Title: Cct2 T-complex protein 1 subunit beta in Cricetulus griseus

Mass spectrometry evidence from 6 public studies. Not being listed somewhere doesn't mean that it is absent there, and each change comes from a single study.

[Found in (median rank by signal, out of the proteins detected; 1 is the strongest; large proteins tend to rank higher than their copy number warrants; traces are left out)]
• CHO-K1 cells  no. 40 of 3000 (5 studies, 5 to 120)
• CHO-K1GS cells  no. 150 of 4700 (1 study)

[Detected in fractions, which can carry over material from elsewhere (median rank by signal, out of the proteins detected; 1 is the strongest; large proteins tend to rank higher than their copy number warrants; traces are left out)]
• CHO cells, culture medium  no. 140 of 1400 (1 study)
• CHO-K1 cells, extracellular vesicles  no. 62 of 280 (1 study)

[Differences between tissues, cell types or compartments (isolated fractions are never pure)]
• small extracellular vesicles vs microvesicles, logarithmic phase [Cricetulus griseus CHO-K1 cells]: 6-fold higher (n=2)
• small extracellular vesicles vs microvesicles, late death phase [Cricetulus griseus CHO-K1 cells]: 3.4-fold higher (n=2)
• small extracellular vesicles vs soluble host cell protein, late death phase [Cricetulus griseus CHO-K1 cells]: 8.3-fold higher (n=2)